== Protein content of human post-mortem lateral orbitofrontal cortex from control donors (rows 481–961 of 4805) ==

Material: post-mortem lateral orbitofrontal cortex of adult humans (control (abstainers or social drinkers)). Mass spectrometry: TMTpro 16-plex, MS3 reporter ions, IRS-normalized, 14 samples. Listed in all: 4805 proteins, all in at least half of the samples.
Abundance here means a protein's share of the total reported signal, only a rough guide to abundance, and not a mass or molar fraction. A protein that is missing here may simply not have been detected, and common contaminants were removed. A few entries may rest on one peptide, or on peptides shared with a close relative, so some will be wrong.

PURA, Transcriptional activator protein Pur-alpha; 0.039%
NEFH, Neurofilament heavy polypeptide; 0.039%
COTL1, Coactosin-like protein; 0.039%
PC, Pyruvate carboxylase, mitochondrial; 0.039%
ROCK2, Rho-associated protein kinase 2; 0.038%
AQP4, Aquaporin-4; 0.038%
EEA1, Early endosome antigen 1; 0.038%
NDUFS4, NADH dehydrogenase [ubiquinone] iron-sulfur protein 4, mitochondrial; 0.038%
SNCB, Beta-synuclein; 0.038%
PGM2L1, Glucose 1,6-bisphosphate synthase; 0.038%
CA1, Carbonic anhydrase 1; 0.038%
MTPN, Myotrophin; 0.038%
ACTR3, Actin-related protein 3; 0.038%
SLC12A5, Solute carrier family 12 member 5; 0.037%
SLC25A11, Mitochondrial 2-oxoglutarate/malate carrier protein; 0.037%
GNAI1, Guanine nucleotide-binding protein G(i) subunit alpha-1; 0.037%
ARHGAP1, Rho GTPase-activating protein 1; 0.037%
SIRT2, NAD-dependent protein deacetylase sirtuin-2; 0.037%
GLO1, Lactoylglutathione lyase; 0.037%
HSPA4L, Heat shock 70 kDa protein 4L; 0.037%
HYOU1, Hypoxia up-regulated protein 1; 0.037%
NDUFS8, NADH dehydrogenase [ubiquinone] iron-sulfur protein 8, mitochondrial; 0.037%
NDUFS2, NADH dehydrogenase [ubiquinone] iron-sulfur protein 2, mitochondrial; 0.036%
TPPP3, Tubulin polymerization-promoting protein family member 3; 0.036%
RAB14, Ras-related protein Rab-14; 0.036%
RTCB, RNA-splicing ligase RtcB homolog; 0.036%
CCT4, T-complex protein 1 subunit delta; 0.036%
LMNB2, Lamin-B2; 0.036%
EIF5A, Eukaryotic translation initiation factor 5A-1; 0.035%
CAMK2D, Calcium/calmodulin-dependent protein kinase type II subunit delta; 0.035%
KPNB1, Importin subunit beta-1; 0.035%
CTNNB1, Catenin beta-1; 0.035%
CD59, CD59 glycoprotein; 0.035%
CNTNAP2, Contactin-associated protein-like 2; 0.035%
HADH, Hydroxyacyl-coenzyme A dehydrogenase, mitochondrial; 0.035%
BSG, Basigin; 0.035%
ETFA, Electron transfer flavoprotein subunit alpha, mitochondrial; 0.034%
LONP1, Lon protease homolog, mitochondrial; 0.034%
YARS1, Tyrosine--tRNA ligase, cytoplasmic; 0.034%
USP14, Ubiquitin carboxyl-terminal hydrolase 14; 0.034%
TPM3, Tropomyosin alpha-3 chain; 0.034%
SDHB, Succinate dehydrogenase [ubiquinone] iron-sulfur subunit, mitochondrial; 0.034%
CPLX2, Complexin-2; 0.034%
CNRIP1, CB1 cannabinoid receptor-interacting protein 1; 0.034%
HOMER1, Homer protein homolog 1; 0.033%
NDUFA8, NADH dehydrogenase [ubiquinone] 1 alpha subcomplex subunit 8; 0.033%
RHOA, Transforming protein RhoA; 0.033%
CYFIP2, Cytoplasmic FMR1-interacting protein 2; 0.033%
DYNC1LI2, Cytoplasmic dynein 1 light intermediate chain 2; 0.033%
RUFY3, Protein RUFY3; 0.033%
GRIA2, Glutamate receptor 2; 0.033%
CHCHD3, MICOS complex subunit MIC19; 0.033%
GSTM2, Glutathione S-transferase Mu 2; 0.033%
NDUFS6, NADH dehydrogenase [ubiquinone] iron-sulfur protein 6, mitochondrial; 0.033%
DNAJC6, Auxilin; 0.033%
DNM3, Dynamin-3; 0.033%
DNAJC5, DnaJ homolog subfamily C member 5; 0.033%
PCLO, Protein piccolo; 0.032%
SCAI, Protein SCAI; 0.032%
ME1, NADP-dependent malic enzyme; 0.032%
ABR, Active breakpoint cluster region-related protein; 0.032%
ATP6AP1, V-type proton ATPase subunit S1; 0.032%
PHYHIPL, Phytanoyl-CoA hydroxylase-interacting protein-like; 0.032%
RAB35, Ras-related protein Rab-35; 0.032%
CRYZ, Quinone oxidoreductase; 0.031%
NME2, Nucleoside diphosphate kinase B; 0.031%
TRIM2, Tripartite motif-containing protein 2; 0.031%
PTGES3, Prostaglandin E synthase 3; 0.031%
GNAS, Guanine nucleotide-binding protein G(s) subunit alpha isoforms short; 0.031%
SSBP1, Single-stranded DNA-binding protein, mitochondrial; 0.031%
EPB41L2, Band 4.1-like protein 2; 0.031%
RAB10, Ras-related protein Rab-10; 0.031%
AP3D1, AP-3 complex subunit delta-1; 0.031%
SEPTIN6, Septin-6; 0.03%
LANCL1, Glutathione S-transferase LANCL1; 0.03%
DST, Dystonin; 0.03%
TAGLN, Transgelin; 0.03%
PAK1, Serine/threonine-protein kinase PAK 1; 0.03%
MAP2K1, Dual specificity mitogen-activated protein kinase kinase 1; 0.03%
PIN1, Peptidyl-prolyl cis-trans isomerase NIMA-interacting 1; 0.03%
CLIP2, CAP-Gly domain-containing linker protein 2; 0.03%
PDE2A, cGMP-dependent 3',5'-cyclic phosphodiesterase; 0.03%
DNAJA2, DnaJ homolog subfamily A member 2; 0.03%
GNG3, Guanine nucleotide-binding protein G(I)/G(S)/G(O) subunit gamma-3; 0.03%
SYNGR1, Synaptogyrin-1; 0.03%
ATP1B2, Sodium/potassium-transporting ATPase subunit beta-2; 0.03%
NDUFA6, NADH dehydrogenase [ubiquinone] 1 alpha subcomplex subunit 6; 0.03%
COX7B, Cytochrome c oxidase subunit 7B, mitochondrial; 0.029%
ATP6V1F, V-type proton ATPase subunit F; 0.029%
NHERF1, Na(+)/H(+) exchange regulatory cofactor NHE-RF1; 0.029%
RNH1, Ribonuclease inhibitor; 0.029%
CDC37, Hsp90 co-chaperone Cdc37; 0.029%
SH3GL3, Endophilin-A3; 0.029%
PRKCA, Protein kinase C alpha type; 0.029%
VPS29, Vacuolar protein sorting-associated protein 29; 0.029%
MAPRE3, Microtubule-associated protein RP/EB family member 3; 0.029%
RAB1A, Ras-related protein Rab-1A; 0.029%
DPP10, Inactive dipeptidyl peptidase 10; 0.029%
BCAP31, B-cell receptor-associated protein 31; 0.028%
SEPTIN4, Septin-4; 0.028%
SGIP1, SH3-containing GRB2-like protein 3-interacting protein 1; 0.028%
SLC25A22, Mitochondrial glutamate carrier 1; 0.028%
PPA1, Inorganic pyrophosphatase; 0.028%
RPLP2, Large ribosomal subunit protein P2; 0.028%
ADD3, Gamma-adducin; 0.028%
MTHFD1, C-1-tetrahydrofolate synthase, cytoplasmic; 0.028%
SLC2A3, Solute carrier family 2, facilitated glucose transporter member 3; 0.028%
PPIB, Peptidyl-prolyl cis-trans isomerase B; 0.028%
NUDC, Nuclear migration protein nudC; 0.028%
EIF4H, Eukaryotic translation initiation factor 4H; 0.028%
ATP6V1D, V-type proton ATPase subunit D; 0.028%
PTPN11, Tyrosine-protein phosphatase non-receptor type 11; 0.028%
NPM1, Nucleophosmin; 0.028%
RAB2A, Ras-related protein Rab-2A; 0.028%
NUTF2, Nuclear transport factor 2; 0.027%
PDHX, Pyruvate dehydrogenase protein X component, mitochondrial; 0.027%
NCALD, Neurocalcin-delta; 0.027%
DECR1, 2,4-dienoyl-CoA reductase [(3E)-enoyl-CoA-producing], mitochondrial; 0.027%
PREPL, Prolyl endopeptidase-like; 0.027%
CKAP5, Cytoskeleton-associated protein 5; 0.027%
AFG3L2, Mitochondrial inner membrane m-AAA protease component AFG3L2; 0.027%
CYB5R3, NADH-cytochrome b5 reductase 3; 0.027%
CRAT, Carnitine O-acetyltransferase; 0.027%
NDUFC2, NADH dehydrogenase [ubiquinone] 1 subunit C2; 0.027%
TRAP1, Heat shock protein 75 kDa, mitochondrial; 0.027%
FLNA, Filamin-A; 0.026%
NCEH1, Neutral cholesterol ester hydrolase 1; 0.026%
RHOB, Rho-related GTP-binding protein RhoB; 0.026%
CAPZA2, F-actin-capping protein subunit alpha-2; 0.026%
RYR2, Ryanodine receptor 2; 0.026%
NTM, Neurotrimin; 0.026%
ALDH1A1, Aldehyde dehydrogenase 1A1; 0.026%
SAMM50, Sorting and assembly machinery component 50 homolog; 0.026%
FXYD7, FXYD domain-containing ion transport regulator 7; 0.026%
PRKCG, Protein kinase C gamma type; 0.026%
GNB5, Guanine nucleotide-binding protein subunit beta-5; 0.026%
PSMA1, Proteasome subunit alpha type-1; 0.025%
NDUFA2, NADH dehydrogenase [ubiquinone] 1 alpha subcomplex subunit 2; 0.025%
PHF24, PHD finger protein 24; 0.025%
MAOA, Amine oxidase [flavin-containing] A; 0.025%
EPRS1, Bifunctional glutamate/proline--tRNA ligase; 0.025%
PA2G4, Proliferation-associated protein 2G4; 0.025%
EHD3, EH domain-containing protein 3; 0.025%
ICAM5, Intercellular adhesion molecule 5; 0.025%
GGCT, Gamma-glutamylcyclotransferase; 0.025%
PDXK, Pyridoxal kinase; 0.025%
PCBP2, Poly(rC)-binding protein 2; 0.025%
PITPNA, Phosphatidylinositol transfer protein alpha isoform; 0.025%
APOE, Apolipoprotein E; 0.025%
NDUFA7, NADH dehydrogenase [ubiquinone] 1 alpha subcomplex subunit 7; 0.025%
ANK3, Ankyrin-3; 0.025%
LANCL2, LanC-like protein 2; 0.025%
CORO2B, Coronin-2B; 0.025%
ANXA7, Annexin A7; 0.025%
NDUFB6, NADH dehydrogenase [ubiquinone] 1 beta subcomplex subunit 6; 0.025%
PPP1R7, Protein phosphatase 1 regulatory subunit 7; 0.025%
RACK1, Small ribosomal subunit protein RACK1; 0.025%
NDUFS5, NADH dehydrogenase [ubiquinone] iron-sulfur protein 5; 0.025%
DDB1, DNA damage-binding protein 1; 0.025%
PPFIA3, Liprin-alpha-3; 0.024%
A2M, Alpha-2-macroglobulin; 0.024%
TBCA, Tubulin-specific chaperone A; 0.024%
GRB2, Growth factor receptor-bound protein 2; 0.024%
HMOX2, Heme oxygenase 2; 0.024%
AKR1A1, Aldo-keto reductase family 1 member A1; 0.024%
IARS2, Isoleucine--tRNA ligase, mitochondrial; 0.024%
COX7A2, Cytochrome c oxidase subunit 7A2, mitochondrial; 0.024%
TUBB4B, Tubulin beta-4B chain; 0.024%
GMFB, Glia maturation factor beta; 0.024%
SCG2, Secretogranin-2; 0.024%
HSPB1, Heat shock protein beta-1; 0.024%
MAP4, Microtubule-associated protein 4; 0.024%
ERP29, Endoplasmic reticulum resident protein 29; 0.024%
TUBA8, Tubulin alpha-8 chain; 0.024%
CYC1, Cytochrome c1, heme protein, mitochondrial; 0.024%
PSMD2, 26S proteasome non-ATPase regulatory subunit 2; 0.024%
XRCC6, X-ray repair cross-complementing protein 6; 0.023%
CRYL1, Lambda-crystallin homolog; 0.023%
OGT, UDP-N-acetylglucosamine--peptide N-acetylglucosaminyltransferase 110 kDa subunit; 0.023%
CLU, Clusterin; 0.023%
SRCIN1, SRC kinase signaling inhibitor 1; 0.023%
HNRNPM, Heterogeneous nuclear ribonucleoprotein M; 0.023%
HNRNPC, Heterogeneous nuclear ribonucleoproteins C1/C2; 0.023%
ARF5, ADP-ribosylation factor 5; 0.023%
DUSP3, Dual specificity protein phosphatase 3; 0.023%
RAP1GAP, Rap1 GTPase-activating protein 1; 0.023%
KIAA0513, Uncharacterized protein KIAA0513; 0.023%
FGG, Fibrinogen gamma chain; 0.023%
GPRIN1, G protein-regulated inducer of neurite outgrowth 1; 0.023%
CSDE1, Cold shock domain-containing protein E1; 0.023%
CPNE6, Copine-6; 0.023%
REEP5, Receptor expression-enhancing protein 5; 0.023%
IMPA1, Inositol monophosphatase 1; 0.023%
IPO5, Importin-5; 0.023%
MAG, Myelin-associated glycoprotein; 0.023%
PRKCE, Protein kinase C epsilon type; 0.023%
HNRNPR, Heterogeneous nuclear ribonucleoprotein R; 0.023%
DYNC1LI1, Cytoplasmic dynein 1 light intermediate chain 1; 0.023%
AHCY, Adenosylhomocysteinase; 0.023%
DBI, Acyl-CoA-binding protein; 0.023%
SYT7, Synaptotagmin-7; 0.022%
KIF5C, Kinesin heavy chain isoform 5C; 0.022%
AK3, GTP:AMP phosphotransferase AK3, mitochondrial; 0.022%
CALU, Calumenin; 0.022%
VAT1L, Synaptic vesicle membrane protein VAT-1 homolog-like; 0.022%
FHL1, Four and a half LIM domains protein 1; 0.022%
RAB18, Ras-related protein Rab-18; 0.022%
PTPA, Serine/threonine-protein phosphatase 2A activator; 0.022%
DLG2, Disks large homolog 2; 0.022%
RARS1, Arginine--tRNA ligase, cytoplasmic; 0.022%
KBTBD11, Kelch repeat and BTB domain-containing protein 11; 0.022%
PSMC2, 26S proteasome regulatory subunit 7; 0.022%
WARS1, Tryptophan--tRNA ligase, cytoplasmic; 0.022%
KIF21A, Kinesin-like protein KIF21A; 0.022%
BLVRB, Flavin reductase (NADPH); 0.022%
CDS2, Phosphatidate cytidylyltransferase 2; 0.022%
STRAP, Serine-threonine kinase receptor-associated protein; 0.022%
PTGDS, Prostaglandin-H2 D-isomerase; 0.022%
XRCC5, X-ray repair cross-complementing protein 5; 0.022%
GRIPAP1, GRIP1-associated protein 1; 0.022%
USP7, Ubiquitin carboxyl-terminal hydrolase 7; 0.022%
NIPSNAP1, Protein NipSnap homolog 1; 0.022%
MIF, Macrophage migration inhibitory factor; 0.022%
NAXE, NAD(P)H-hydrate epimerase; 0.022%
CRKL, Crk-like protein; 0.022%
PSMA7, Proteasome subunit alpha type-7; 0.022%
CPLX1, Complexin-1; 0.022%
PPT1, Palmitoyl-protein thioesterase 1; 0.022%
VGF, Neurosecretory protein VGF; 0.022%
ACADVL, Very long-chain specific acyl-CoA dehydrogenase, mitochondrial; 0.021%
RCN2, Reticulocalbin-2; 0.021%
IDH3G, Isocitrate dehydrogenase [NAD] subunit gamma, mitochondrial; 0.021%
GNAQ, Guanine nucleotide-binding protein G(q) subunit alpha; 0.021%
MSN, Moesin; 0.021%
NDUFB7, NADH dehydrogenase [ubiquinone] 1 beta subcomplex subunit 7; 0.021%
CTSB, Cathepsin B; 0.021%
SYNPR, Synaptoporin; 0.021%
YKT6, Synaptobrevin homolog YKT6; 0.021%
TOLLIP, Toll-interacting protein; 0.021%
NDUFAB1, Acyl carrier protein, mitochondrial; 0.021%
RTRAF, RNA transcription, translation and transport factor protein; 0.021%
PRKAR2A, cAMP-dependent protein kinase type II-alpha regulatory subunit; 0.021%
PSMC6, 26S proteasome regulatory subunit 10B; 0.021%
PLXNA1, Plexin-A1; 0.021%
CHL1, Neural cell adhesion molecule L1-like protein; 0.021%
HNRNPL, Heterogeneous nuclear ribonucleoprotein L; 0.021%
LTA4H, Leukotriene A-4 hydrolase; 0.021%
MATR3, Matrin-3; 0.021%
KLC1, Kinesin light chain 1; 0.021%
RIDA, 2-iminobutanoate/2-iminopropanoate deaminase; 0.021%
CALB2, Calretinin; 0.021%
ATP2B3, Plasma membrane calcium-transporting ATPase 3; 0.021%
SARS1, Serine--tRNA ligase, cytoplasmic; 0.021%
RPLP0, Large ribosomal subunit protein uL10; 0.021%
AAK1, AP2-associated protein kinase 1; 0.021%
TBCB, Tubulin-folding cofactor B; 0.021%
VCL, Vinculin; 0.02%
GPHN, Gephyrin; 0.02%
ATIC, Bifunctional purine biosynthesis protein ATIC; 0.02%
ELOB, Elongin-B; 0.02%
CTTN, Src substrate cortactin; 0.02%
COPS4, COP9 signalosome complex subunit 4; 0.02%
EPS15L1, Epidermal growth factor receptor substrate 15-like 1; 0.02%
PPP5C, Serine/threonine-protein phosphatase 5; 0.02%
ANXA2, Annexin A2; 0.02%
HAPLN1, Hyaluronan and proteoglycan link protein 1; 0.02%
EIF4A2, Eukaryotic initiation factor 4A-II; 0.02%
HNRNPA1, Heterogeneous nuclear ribonucleoprotein A1; 0.02%
ARPC1A, Actin-related protein 2/3 complex subunit 1A; 0.02%
DHX9, ATP-dependent RNA helicase A; 0.02%
AIFM1, Apoptosis-inducing factor 1, mitochondrial; 0.02%
CDH13, Cadherin-13; 0.02%
SYNPO, Synaptopodin; 0.02%
PI4KA, Phosphatidylinositol 4-kinase alpha; 0.02%
ACSL6, Long-chain-fatty-acid--CoA ligase 6; 0.02%
HNRNPD, Heterogeneous nuclear ribonucleoprotein D0; 0.02%
PSMD13, 26S proteasome non-ATPase regulatory subunit 13; 0.02%
ENOPH1, Enolase-phosphatase E1; 0.02%
AP1B1, AP-1 complex subunit beta-1; 0.02%
OMG, Oligodendrocyte-myelin glycoprotein; 0.02%
LRP1, Prolow-density lipoprotein receptor-related protein 1; 0.02%
PRKCSH, Glucosidase 2 subunit beta; 0.02%
DGLUCY, D-glutamate cyclase, mitochondrial; 0.02%
CADM1, Cell adhesion molecule 1; 0.02%
RANBP1, Ran-specific GTPase-activating protein; 0.02%
NDUFB3, NADH dehydrogenase [ubiquinone] 1 beta subcomplex subunit 3; 0.02%
DARS1, Aspartate--tRNA ligase, cytoplasmic; 0.02%
RAC1, Ras-related C3 botulinum toxin substrate 1; 0.02%
GSS, Glutathione synthetase; 0.019%
IGHG1, Immunoglobulin heavy constant gamma 1; 0.019%
DNAJB4, DnaJ homolog subfamily B member 4; 0.019%
FN3K, Fructosamine-3-kinase; 0.019%
WBP2, WW domain-binding protein 2; 0.019%
PFKL, ATP-dependent 6-phosphofructokinase, liver type; 0.019%
RPL23A, Large ribosomal subunit protein uL23; 0.019%
PAICS, Bifunctional phosphoribosylaminoimidazole carboxylase/phosphoribosylaminoimidazole succinocarboxamide synthetase; 0.019%
DBNL, Drebrin-like protein; 0.019%
PSMC3, 26S proteasome regulatory subunit 6A; 0.019%
RALA, Ras-related protein Ral-A; 0.019%
GPD1L, Glycerol-3-phosphate dehydrogenase 1-like protein; 0.019%
AK5, Adenylate kinase isoenzyme 5; 0.019%
GPX1, Glutathione peroxidase 1; 0.019%
RAB6B, Ras-related protein Rab-6B; 0.019%
C3, Complement C3; 0.019%
AK4, Adenylate kinase 4, mitochondrial; 0.019%
PSMD1, 26S proteasome non-ATPase regulatory subunit 1; 0.019%
EEF1B2, Elongation factor 1-beta; 0.019%
SLC6A17, Sodium-dependent neutral amino acid transporter SLC6A17; 0.019%
OLFM1, Noelin; 0.019%
HSPA2, Heat shock-related 70 kDa protein 2; 0.019%
RPL4, Large ribosomal subunit protein uL4; 0.019%
PCCA, Propionyl-CoA carboxylase alpha chain, mitochondrial; 0.019%
MTCL3, Microtubule cross-linking factor 3; 0.018%
BRK1, Protein BRICK1; 0.018%
DDX1, ATP-dependent RNA helicase DDX1; 0.018%
ACBD7, Acyl-CoA-binding domain-containing protein 7; 0.018%
ITSN1, Intersectin-1; 0.018%
SUGT1, Protein SGT1 homolog; 0.018%
IDH1, Isocitrate dehydrogenase [NADP] cytoplasmic; 0.018%
ACTR3B, Actin-related protein 3B; 0.018%
GNG7, Guanine nucleotide-binding protein G(I)/G(S)/G(O) subunit gamma-7; 0.018%
RPS12, Small ribosomal subunit protein eS12; 0.018%
PTGES2, Prostaglandin E synthase 2; 0.018%
ECH1, Delta(3,5)-Delta(2,4)-dienoyl-CoA isomerase, mitochondrial; 0.018%
MAT2A, S-adenosylmethionine synthase isoform type-2; 0.018%
NECAP1, Adaptin ear-binding coat-associated protein 1; 0.018%
PRRT2, Proline-rich transmembrane protein 2; 0.018%
ANKS1B, Ankyrin repeat and sterile alpha motif domain-containing protein 1B; 0.018%
SHTN1, Shootin-1; 0.018%
CUL3, Cullin-3; 0.018%
PSMA5, Proteasome subunit alpha type-5; 0.018%
ANXA11, Annexin A11; 0.018%
DYNC1I1, Cytoplasmic dynein 1 intermediate chain 1; 0.018%
SRGAP3, SLIT-ROBO Rho GTPase-activating protein 3; 0.018%
ASAH1, Acid ceramidase; 0.018%
USP9X, Ubiquitin carboxyl-terminal hydrolase 9X; 0.018%
NAP1L1, Nucleosome assembly protein 1-like 1; 0.018%
PSMD3, 26S proteasome non-ATPase regulatory subunit 3; 0.018%
NIPSNAP3A, Protein NipSnap homolog 3A; 0.018%
UBE2M, NEDD8-conjugating enzyme Ubc12; 0.018%
CLASP2, CLIP-associating protein 2; 0.018%
S100A6, Protein S100-A6; 0.017%
XPO1, Exportin-1; 0.017%
COX7A2L, Cytochrome c oxidase subunit 7A2-like, mitochondrial; 0.017%
ARPC4, Actin-related protein 2/3 complex subunit 4; 0.017%
PSMC4, 26S proteasome regulatory subunit 6B; 0.017%
G6PD, Glucose-6-phosphate 1-dehydrogenase; 0.017%
MTX2, Metaxin-2; 0.017%
PADI2, Protein-arginine deiminase type-2; 0.017%
ACOT9, Acyl-coenzyme A thioesterase 9, mitochondrial; 0.017%
VARS1, Valine--tRNA ligase; 0.017%
CSNK2A1, Casein kinase II subunit alpha; 0.017%
PSMA6, Proteasome subunit alpha type-6; 0.017%
SYNCRIP, Heterogeneous nuclear ribonucleoprotein Q; 0.017%
UBE2O, (E3-independent) E2 ubiquitin-conjugating enzyme; 0.017%
UBE2L3, Ubiquitin-conjugating enzyme E2 L3; 0.017%
LGI1, Leucine-rich glioma-inactivated protein 1; 0.017%
LGALSL, Galectin-related protein; 0.017%
SLK, STE20-like serine/threonine-protein kinase; 0.017%
KRAS, GTPase KRas; 0.017%
SERPINA1, Alpha-1-antitrypsin; 0.017%
CST3, Cystatin-C; 0.017%
AHSA1, Activator of 90 kDa heat shock protein ATPase homolog 1; 0.017%
NDUFA12, NADH dehydrogenase [ubiquinone] 1 alpha subcomplex subunit 12; 0.017%
PTMS, Parathymosin; 0.017%
RAB5C, Ras-related protein Rab-5C; 0.017%
HBG1, Hemoglobin subunit gamma-1; 0.017%
ACOT13, Acyl-coenzyme A thioesterase 13; 0.017%
ARPC5L, Actin-related protein 2/3 complex subunit 5-like protein; 0.017%
ARF4, ADP-ribosylation factor 4; 0.017%
NDUFB9, NADH dehydrogenase [ubiquinone] 1 beta subcomplex subunit 9; 0.017%
RPN1, Dolichyl-diphosphooligosaccharide--protein glycosyltransferase subunit 1; 0.017%
ATCAY, Caytaxin; 0.017%
APMAP, Adipocyte plasma membrane-associated protein; 0.017%
PCYOX1, Prenylcysteine oxidase 1; 0.017%
FABP7, Fatty acid-binding protein, brain; 0.017%
FDPS, Farnesyl pyrophosphate synthase; 0.017%
RPL7, Large ribosomal subunit protein uL30; 0.016%
SFXN3, Sideroflexin-3; 0.016%
DLG1, Disks large homolog 1; 0.016%
CAMK4, Calcium/calmodulin-dependent protein kinase type IV; 0.016%
DCLK2, Serine/threonine-protein kinase DCLK2; 0.016%
FGA, Fibrinogen alpha chain; 0.016%
MYL6, Myosin light polypeptide 6; 0.016%
TIMM10, Mitochondrial import inner membrane translocase subunit Tim10; 0.016%
AHCYL1, S-adenosylhomocysteine hydrolase-like protein 1; 0.016%
ERC2, ERC protein 2; 0.016%
WDR47, WD repeat-containing protein 47; 0.016%
MGLL, Monoglyceride lipase; 0.016%
PACS1, Phosphofurin acidic cluster sorting protein 1; 0.016%
SH3GL1, Endophilin-A2; 0.016%
KTN1, Kinectin; 0.016%
PCCB, Propionyl-CoA carboxylase beta chain, mitochondrial; 0.016%
KIF2A, Kinesin-like protein KIF2A; 0.016%
PSMA2, Proteasome subunit alpha type-2; 0.016%
CARS1, Cysteine--tRNA ligase, cytoplasmic; 0.016%
PTGR1, Prostaglandin reductase 1; 0.016%
ALCAM, CD166 antigen; 0.016%
H2BC26, Histone H2B type 3-B; 0.016%
NPTX1, Neuronal pentraxin-1; 0.016%
ARPC3, Actin-related protein 2/3 complex subunit 3; 0.016%
MPI, Mannose-6-phosphate isomerase; 0.016%
NDRG4, Protein NDRG4; 0.016%
WDR37, WD repeat-containing protein 37; 0.016%
SFPQ, Splicing factor, proline- and glutamine-rich; 0.016%
PSMA3, Proteasome subunit alpha type-3; 0.016%
ATOX1, Copper transport protein ATOX1; 0.016%
RPS3, Small ribosomal subunit protein uS3; 0.016%
NAP1L4, Nucleosome assembly protein 1-like 4; 0.016%
WDR7, WD repeat-containing protein 7; 0.016%
HGS, Hepatocyte growth factor-regulated tyrosine kinase substrate; 0.016%
RAD23B, UV excision repair protein RAD23 homolog B; 0.016%
NARS1, Asparagine--tRNA ligase, cytoplasmic; 0.016%
SLC4A4, Electrogenic sodium bicarbonate cotransporter 1; 0.016%
NDUFB4, NADH dehydrogenase [ubiquinone] 1 beta subcomplex subunit 4; 0.016%
RPS3A, Small ribosomal subunit protein eS1; 0.016%
CDC42BPB, Serine/threonine-protein kinase MRCK beta; 0.016%
MAPK3, Mitogen-activated protein kinase 3; 0.016%
ACTR1A, Alpha-centractin; 0.016%
SND1, Staphylococcal nuclease domain-containing protein 1; 0.015%
PSMC5, 26S proteasome regulatory subunit 8; 0.015%
MGST3, Glutathione S-transferase 3, mitochondrial; 0.015%
PRKDC, DNA-dependent protein kinase catalytic subunit; 0.015%
DNAJA1, DnaJ homolog subfamily A member 1; 0.015%
APP, Amyloid-beta precursor protein; 0.015%
CACYBP, Calcyclin-binding protein; 0.015%
AGL, Glycogen debranching enzyme; 0.015%
ILF3, Interleukin enhancer-binding factor 3; 0.015%
TOM1L2, TOM1-like protein 2; 0.015%
RAP2A, Ras-related protein Rap-2a; 0.015%
PPME1, Protein phosphatase methylesterase 1; 0.015%
CPE, Carboxypeptidase E; 0.015%
LAP3, Cytosol aminopeptidase; 0.015%
PCBP1, Poly(rC)-binding protein 1; 0.015%
PDIA6, Protein disulfide-isomerase A6; 0.015%
CFL2, Cofilin-2; 0.015%
PPP3CB, Serine/threonine-protein phosphatase 2B catalytic subunit beta isoform; 0.015%
SYN3, Synapsin-3; 0.015%
CAPN1, Calpain-1 catalytic subunit; 0.015%
DNAJB2, DnaJ homolog subfamily B member 2; 0.015%
IARS1, Isoleucine--tRNA ligase, cytoplasmic; 0.015%
HSD17B4, Peroxisomal multifunctional enzyme type 2; 0.015%
RDX, Radixin; 0.015%
ARL8B, ADP-ribosylation factor-like protein 8B; 0.015%
CTNND1, Catenin delta-1; 0.015%
OPTN, Optineurin; 0.015%
RPL7A, Large ribosomal subunit protein eL8; 0.015%
IVD, Isovaleryl-CoA dehydrogenase, mitochondrial; 0.015%
HPCAL4, Hippocalcin-like protein 4; 0.015%
APEH, Acylamino-acid-releasing enzyme; 0.015%
UBE2V2, Ubiquitin-conjugating enzyme E2 variant 2; 0.015%
ASRGL1, Isoaspartyl peptidase/L-asparaginase; 0.015%
ITPKA, Inositol-trisphosphate 3-kinase A; 0.015%
TIMM44, Mitochondrial import inner membrane translocase subunit TIM44; 0.015%
RPS9, Small ribosomal subunit protein uS4; 0.015%
TBC1D24, TBC1 domain family member 24; 0.015%
RCN1, Reticulocalbin-1; 0.015%
GABARAPL2, Gamma-aminobutyric acid receptor-associated protein-like 2; 0.014%
DDT, D-dopachrome decarboxylase; 0.014%
GSR, Glutathione reductase, mitochondrial; 0.014%
TXNL1, Thioredoxin-like protein 1; 0.014%
ADAM22, Disintegrin and metalloproteinase domain-containing protein 22; 0.014%
ACAA2, 3-ketoacyl-CoA thiolase, mitochondrial; 0.014%
COPS2, COP9 signalosome complex subunit 2; 0.014%
RPSA, Small ribosomal subunit protein uS2; 0.014%
PSMA4, Proteasome subunit alpha type-4; 0.014%
SORBS1, Sorbin and SH3 domain-containing protein 1; 0.014%
GAD2, Glutamate decarboxylase 2; 0.014%
TWF2, Twinfilin-2; 0.014%
SET, Protein SET; 0.014%
IGKC, Immunoglobulin kappa constant; 0.014%
PSME1, Proteasome activator complex subunit 1; 0.014%
SACM1L, Phosphatidylinositol-3-phosphatase SAC1; 0.014%
RPL6, Large ribosomal subunit protein eL6; 0.014%
NEDD8, Ubiquitin-like protein NEDD8; 0.014%
CPNE5, Copine-5; 0.014%
DNAJB1, DnaJ homolog subfamily B member 1; 0.014%
IQSEC1, IQ motif and SEC7 domain-containing protein 1; 0.014%
USO1, General vesicular transport factor p115; 0.014%
SLC4A10, Sodium-driven chloride bicarbonate exchanger; 0.014%
RAB5B, Ras-related protein Rab-5B; 0.014%